**COMM domain containing 7 (COMMD7), Sus scrofa**

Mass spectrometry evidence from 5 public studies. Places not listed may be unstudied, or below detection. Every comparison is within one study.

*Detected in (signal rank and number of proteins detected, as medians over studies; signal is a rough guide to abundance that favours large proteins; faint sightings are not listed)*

- longissimus dorsi muscle — no. 2600 of 5100 (1 study)
- lung — no. 2900 of 6100 (1 study)
- anterior pituitary cells — no. 3300 of 6400 (1 study)
- pancreatic ductal organoids — no. 4100 of 8300 (1 study)
- pituitary gland — no. 3900 of 6400 (1 study)

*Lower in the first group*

- 6 months vs 0 months old, large-body Lijiang pigs, in longissimus dorsi muscle of large-body Lijiang pigs: quantified only in large 0 mo (n=3)
- 6 months vs 0 months old, small-body Lijiang pigs, in longissimus dorsi muscle of small-body Lijiang pigs: quantified only in small 0 mo (n=3)